Pwwp3a PWWP domain-containing DNA repair factor 3A, Mus musculus [Q6DID5]

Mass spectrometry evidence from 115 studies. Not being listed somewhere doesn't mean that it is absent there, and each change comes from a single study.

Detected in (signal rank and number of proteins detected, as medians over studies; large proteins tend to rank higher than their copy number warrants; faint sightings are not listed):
* spermatogonia  no. 1000 of 5900 (2 studies, 700 to 1400)
* induced regulatory T cells  no. 1200 of 3800 (1 study)
* spermatocytes  no. 1600 of 7000 (1 study)
* round spermatids  no. 1700 of 6100 (2 studies, 800 to 2600)
* naive CD4+ T cells  no. 1500 of 4200 (2 studies, 1400 to 1600)
* activated CD4+ T cells  no. 1900 of 4800 (1 study)
* urine  no. 1200 of 2000 (1 study)
* Th17 cells  no. 2200 of 6000 (1 study)
* embryo head  no. 2900 of 7400 (1 study)
* CGR8 cells  no. 2600 of 6000 (1 study)
* B cells  no. 2900 of 6000 (3 studies, 2300 to 3800)
* embryonic stem cells  no. 2900 of 5700 (15 studies, middle half 2800 to 3100)
* anterior presomitic mesoderm  no. 3400 of 7500 (1 study)
* muscle stem cells  no. 3400 of 6900 (1 study)
* fetal liver HSPCs  no. 2600 of 3800 (1 study)
* MH22a cells  no. 3300 of 6300 (1 study)
* T cells  no. 3500 of 6800 (2 studies, 2500 to 4400)
* spleen B cells  no. 3200 of 5900 (2 studies, 2900 to 3500)
* thymus  no. 3800 of 8000 (1 study)
* posterior presomitic mesoderm  no. 3600 of 7400 (1 study)
* testis  no. 3600 of 7200 (5 studies, 1900 to 4700)
* gastruloids  no. 3100 of 5000 (1 study)
* head  no. 3300 of 5800 (1 study)
* primary neurons  no. 4200 of 9200 (1 study)
* Th2 cells  no. 3800 of 7200 (2 studies, 3000 to 4500)
* microglia  no. 3800 of 7200 (2 studies, 2800 to 4800)
* CD4+ T cells  no. 3800 of 7100 (5 studies, 2700 to 4100)
* kidney  no. 3700 of 6800 (1 study)
* embryonic fibroblasts  no. 3800 of 6800 (7 studies, 3500 to 5100)
* pluripotent stem cells  no. 3800 of 7000 (1 study)
* somites  no. 4000 of 7500 (1 study)
* spinal cord macrophages  no. 4200 of 8400 (1 study)
* glomeruli  no. 4600 of 9700 (1 study)
* retinal progenitor cells  no. 3200 of 4700 (1 study)
* lung adenocarcinoma cells  no. 3600 of 5500 (1 study)
* embryo  no. 3600 of 5700 (1 study)
* Neuro-2a cells  no. 4100 of 7200 (2 studies, 3900 to 4400)
* spleen  no. 4600 of 8800 (2 studies, 3400 to 5700)
* lymph node T cells  no. 4100 of 7000 (1 study)
* cerebellum  no. 3900 of 6200 (2 studies, 3700 to 4000)
* primary myoblasts  no. 3800 of 6000 (1 study)
* B16-F10 cells  no. 4300 of 7400 (1 study)
* NIH-3T3 cells  no. 4200 of 6800 (1 study)
* embryonic cerebral cortex  no. 3700 of 5300 (1 study)
* activated B cells  no. 4500 of 7800 (2 studies, 3800 to 5300)
* CD8+ T cells  no. 4300 of 6900 (7 studies, 3300 to 4600)
* subcutaneous adipose tissue  no. 4800 of 8700 (1 study)
* blood progenitor cells  no. 4800 of 8300 (1 study)
* visceral adipose tissue  no. 4900 of 8700 (1 study)
* ML-1 cells  no. 4500 of 7000 (1 study)
* pancreatic cancer cells  no. 4600 of 7100 (1 study)
* cortical neurons  no. 5100 of 8600 (1 study)
* C2C12 cells  no. 4700 of 7200 (1 study)
* kidney glomerulus  no. 5200 of 8800 (1 study)
* hippocampus  no. 5400 of 8400 (1 study)
* brain  no. 6100 of 9700 (2 studies, 5800 to 6400)
* lung  no. 6700 of 9700 (1 study)

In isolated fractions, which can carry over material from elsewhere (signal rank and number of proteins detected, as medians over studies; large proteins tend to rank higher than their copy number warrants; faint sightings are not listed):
* pachytene/diplotene/diakinesis spermatocytes, chromatin  no. 230 of 2000 (1 study)
* embryonic stem cells, chromatin  no. 1000 of 6100 (2 studies, 560 to 1500)
* pluripotent stem cells, chromatin  no. 1100 of 5600 (1 study)
* embryonic stem cells, nucleus  no. 1300 of 6700 (1 study)
* embryonic stem cells, nuclear extract  no. 960 of 3800 (1 study)

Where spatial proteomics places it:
* nuclear pore complex/nuclear  primary neurons
* nuclear chromatin  E14TG2a cells
* chromatin  E14TG2a cells

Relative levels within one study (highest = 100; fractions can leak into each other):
* morula 100, blastocyst 99, 8-cell embryo 56, 4-cell embryo 32, down to MII oocytes 23
* fractions of neural stem cells: nucleus 100, whole 38, cytosol 26

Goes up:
* 8-cell embryo vs 4-cell embryo [mouse oocytes and preimplantation embryos]: 1.6× (n=3)
* 2i + LIF medium vs serum + LIF medium [chromatin purified by SPACE from 46C mouse embryonic stem cells]: 1.9× (n=2)
* morula vs 8-cell embryo [mouse oocytes and preimplantation embryos]: 1.8× (n=3)
* early pachytene vs zygotene spermatocytes [sorted male germ cells from mouse testis]: 3.9× (n=3)

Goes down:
* TLR9 ligand added vs none, in wild-type B cells stimulated with anti-IgM and anti-CD40 [splenic CD23+ B cells from mice, purified and stimulated in vitro]: 1.6× (n=4)
* TLR9 ligand added vs none, in Rock1 knockout B cells stimulated with anti-IgM and anti-CD40 [splenic CD23+ B cells from mice, purified and stimulated in vitro]: 1.6× (n=4)
* anti-IgM + IL-4 (40 h) vs naive [B cells purified from lymph nodes of adult C57BL/6 mice]: 1.6× (n=3)
* CD3/CD28 activation for 24 h vs non-stimulated, empty vector [primary CD4+ T cells from mice transduced with an empty vector]: 1.5× (n=4)
* CD3/CD28 activation for 48 h vs non-stimulated, empty vector [primary CD4+ T cells from mice transduced with an empty vector]: 1.9× (n=4)
* C. rodentium-attached vs non-attached cells, wild-type infection at 6 dpi [EpCAM+ colonic epithelial cells sorted from distal colon of C57BL/6 mice]: 1.8× (n=3)
* C. rodentium-attached vs non-attached cells, CRM12 infection at 6 dpi [EpCAM+ colonic epithelial cells sorted from distal colon of C57BL/6 mice]: 1.9× (n=3)
* Usp30 knockout vs wild type, IL-2 maintained [in vitro activated cytotoxic T lymphocytes from mouse, maintained in IL-2]: 1.7× (n=4)
* Usp30 knockout vs wild type, both restimulated with anti-CD3 for 4.5 h plus cycloheximide [in vitro activated cytotoxic T lymphocytes from mouse, maintained in IL-2]: 1.9× (n=4)
* 200 nM halofuginone (5 h) vs untreated, in eIF2α A/A cells [mouse embryonic fibroblasts with non-phosphorylatable eIF2α (S51A, A/A)]: 1.3× (n=2)
* LB100 vs control shRNA without drug, both after 3 h telomere uncapping at 37 °C [TRF2ts Trf2-/-;p53-/- mouse embryonic fibroblasts]: 1.6× (n=3)
* 6 h of epiblast-like cell induction vs untreated [mouse embryonic stem cells (E14TG2a) differentiated towards epiblast-like cells]: 1.8× (n=4)
* 72 h of epiblast-like cell induction vs untreated [mouse embryonic stem cells (E14TG2a) differentiated towards epiblast-like cells]: 1.7× (n=4)
* serum/LIF steady state vs 2iL ground state [mouse E14Tg2a embryonic stem cells]: 2.1× (n=3)
* 2iL to serum/LIF for 3 days vs 2iL [mouse E14Tg2a embryonic stem cells]: 1.6× (n=3)
* Ctu1 knockout vs control, both with 50 nM rapamycin [mouse EPP2 pancreatic cancer cells with doxycycline-induced Cas9]: 1.5× (n=5)
* Elp3 knockout vs control, both with 50 nM rapamycin [mouse EPP2 pancreatic cancer cells with doxycycline-induced Cas9]: 1.7× (n=5)
* differentiated enterocyte-like state (Wnt inhibition with IWP-2) vs crypt-like state (Wnt stimulation with CHIR99021) [mini-gut organoids grown from mouse Lgr5+ intestinal stem cells in Matrigel]: quantified only in crypt-like (n=3)
* differentiated (Wnt inhibition, IWP-2) vs crypt-like (Wnt stimulation, CHIR99021) [mini-gut organoids grown in Matrigel from mouse Lgr5+ intestinal stem cells]: quantified only in Crypt-like (n=3)
* late 2-cell embryo vs late 1-cell embryo [mouse oocytes and preimplantation embryos]: quantified only in late 1-cell (n=3)
* IL-4 vs untreated [cultured primary mouse mast cells]: 1.6× (n=4)
* IgE and IL-4 vs untreated [cultured primary mouse mast cells]: 2× (n=4)
* IL-4 and IL-33 vs untreated [cultured primary mouse mast cells]: 2.2× (n=4)
* IgE, IL-4 and IL-33 vs untreated [cultured primary mouse mast cells]: 3.6× (n=4)
* low arginine vs normal arginine medium, both with GCN2iB [mouse MBEC4 brain microvascular endothelial cells]: 1.8× (n=3)
* round spermatids vs late diplotene spermatocytes [sorted male germ cells from mouse testis]: 1.8× (n=3)
* zygotene vs leptotene spermatocytes [sorted male germ cells from mouse testis]: 2.5× (n=3)
* NHWD870 (4 mg/kg, 3 weeks) vs untreated [testis of six-week-old male C57 mice]: 1.6× (n=3)
* Stra8-Cre Rnu11 (U11 snRNA) knockout vs control [testes of postnatal day 14 mice]: 1.7× (n=3)
* proximal tubule megalin deletion vs Cre-negative control, before cardiac arrest and CPR [24 h urine collections from adult LRP2(fl/fl);apoE-Cre mice]: 4.5× (n=2)
* IL-1β and IL-23 (psoriatic) vs IL-7 alone (homeostatic) [in vitro-expanded IL-17-producing γδ T cells from mouse lymph nodes]: 1.8× (n=12)

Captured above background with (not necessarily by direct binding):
* Klf2 pull-down vs control pull-down [nuclear extracts of mouse embryonic stem cells incubated with beads]: 2.6× (n=2, technical repeats)
* CBX1 reader-BASU pull-down vs nuclear BASU alone [streptavidin pull-downs of nuclear lysates from mouse embryonic stem cells expressing BASU-tagged constructs]: 2.9× (n=4)
* CBX7 reader-BASU pull-down vs nuclear BASU alone [streptavidin pull-downs of nuclear lysates from mouse embryonic stem cells expressing BASU-tagged constructs]: 2.5× (n=4)
* MBD1 MBD reader-BASU pull-down vs nuclear BASU alone [streptavidin pull-downs of nuclear lysates from mouse embryonic stem cells expressing BASU-tagged constructs]: 3.8× (n=4)
* flow-sorted mitotic chromosomes vs mitotic lysate pellet [mitotic lysate pellet of metaphase-arrested mouse E14Tg2a embryonic stem cells]: 4.4× (n=3)
* SNF2H IP in wild-type cells vs mock IP in Snf2h knockout cells [anti-SNF2H pull-downs from mouse embryonic stem cells]: 2.3× (n=3)
* PROX1 pull-down vs control IgG [anti-PROX1 and control IgG chromatin pull-downs from crosslinked nuclear extracts of liver of adult C57BL/6N mice]: quantified only in PROX1 (n=4)

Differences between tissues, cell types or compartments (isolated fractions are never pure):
* nuclear extract vs cytosolic fraction [fractions of E14 mouse embryonic stem cells]: quantified only in Nuclear extract (n=2)
* nucleus vs whole cell input [mouse neural stem cells]: 2.6× higher (n=4)
* nucleus vs cytosol [mouse neural stem cells]: 3.7× higher (n=4)